== Small molecules in feces of germ-free C57BL/6 mice (HILIC positive-mode LC-MS) ==

Stool pellets were collected from adult male C57BL/6 mice raised germ-free, meaning without any gut microbes. They were profiled by untargeted hydrophilic-interaction LC-MS in positive ion mode, which favours polar compounds such as amino acids, nucleosides, amines, acylcarnitines and lysophospholipids. Germ-free feces show what the host and its diet leave in the gut lumen when no bacteria are present to consume or transform it.

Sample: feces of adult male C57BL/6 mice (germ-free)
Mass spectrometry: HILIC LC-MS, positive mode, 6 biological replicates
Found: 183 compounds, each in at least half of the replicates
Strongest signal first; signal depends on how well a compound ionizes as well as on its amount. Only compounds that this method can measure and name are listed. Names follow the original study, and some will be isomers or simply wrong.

Leucine; Cytidine; Phenylalanine; Isoleucine; Valine; ADMA; Tryptophan; Sphingosine; Tyrosine; DMGV; SDMA; N-Acetylputrescine; Choline; Acetylcholine; LPC 16:0; Putrescine; Thiamine; LPC 18:2; GABA; Arginine; LPC 18:1; LPC 18:0; Proline; Creatine; Guanosine; 2'-Deoxycytidine; N2,N2-Dimethylguanosine; Creatinine.
Betaine; 1-Methylguanosine; LPE 18:0; Phytosphingosine; beta-Alanine; Carnitine; PC 36:2; N1-Acetylspermidine; N6,N6,N6-Trimethyllysine; Glutamine; Lysine; Glycocholic acid; CAR 18:2; LPC 18:3; Cytosine; LPE 18:2; Salsolinol; 1-Methylnicotinamide; Urocanic acid; LPE 16:0; Glutamic acid; CAR 5:0; 7-Methylguanine; Sphinganine; CAR 18:1;OH; CAR 2:0; N-alpha-Acetylarginine; Linoleoyl ethanolamide.
LPC O-16:1; Threonine; CAR 16:0; S-Methylcysteine S-oxide; LPE 18:1; Pantothenic acid; Nicotinamide; N6-Acetyllysine; LPC 20:5; Phosphocholine; Cer 18:1;O2/16:0; Methionine; LPC 16:1; Glucosamine; CAR 18:1; PC 34:3; 4-Guanidinobutanoic acid; Asparagine; LPC 20:1; Taurine; SM 18:1;O2/16:0; 4-Pyridoxic acid; N-Acetylgalactosamine; Histamine; PE 36:4; 5'-Methylthioadenosine; PE P-34:1 or PE O-34:2; PC O-36:5 or PC P-36:4.
Glycerophosphocholine; LPE 20:0; PE 36:2; Biliverdin; CAR 5:0;DC; CAR 4:0; PE 34:2; PE P-36:4 or PE O-36:5; Bilirubin; Leu-Gly; Pipecolic acid; Biopterin; 5-Methylcytidine; CAR 18:0; Gamma-butyrobetaine; Xanthine; N1-Methyl-2-pyridone-5-carboxamide; N6-Methyllysine; LPC 20:4; Kynurenic acid; Pro-Gly; Xanthosine; Methylimidazoleacetic acid; PE P-38:4 or PE O-38:5; Pyridoxine; N6,N6-Dimethyllysine; Alanine; Pyridoxamine.
Methionine sulfoxide; Serine; PE P-38:5 or PE O-38:6; Glu-Lys; Histidine; Nicotinic acid; Citrulline; PE P-36:2 or PE O-36:3; Homoarginine; N-Acetyltryptophan; Trigonelline; Carnosine; PC 30:0; CAR 3:0; CAR 16:0;OH; Tyramine; Ala-Ala; Histidinol; Aspartic acid; PC 32:2; NMMA; 1-Methylguanine; N4-Acetylcytidine; PE P-34:2 or PE O-34:3; Cyclohexylamine; Biotin; Homocitrulline; N-Acetylleucine.
5-Methylcytosine; Cadaverine; Pantothenol; CAR DC 3:0;Me; Imidazoleacetic acid; Pseudouridine; N1,N12-Diacetylspermine; Hydroxyproline; N-Acetylhistidine; 4-Acetamidobutanoic acid; N-Lauroylglycine; Agmatine; Guanidinosuccinic acid; CAR 7:0; LPC 24:0; Myristoleic acid; Serotonin; PE 34:0; N-Acetylhistamine; 5-Hydroxytryptophan; Acisoga; Adenosine; Ornithine; Pyroglutamic acid; Glycine; N-Methylserotonin; Guanidinoacetic acid; CAR 4:0;OH.
Ectoine; Tryptamine; 2'-Deoxyadenosine; N-Acetylglutamine; N-Methylproline; N-Acetylalanine; 1-Methylhistamine; Anserine; N-Acetylornithine; Imidazolepropionic acid; 3-Methylhistidine; Anthranilic acid; beta-Guanidinopropionic acid; Methylguanidine; N-Acetylaspartic acid.

Leucine, phenylalanine, isoleucine, valine, tryptophan and tyrosine rank near the top together with cytidine and the methylated arginine ADMA. Signal intensities depend on how well each compound ionizes, so the ranking is only a rough guide to relative amounts.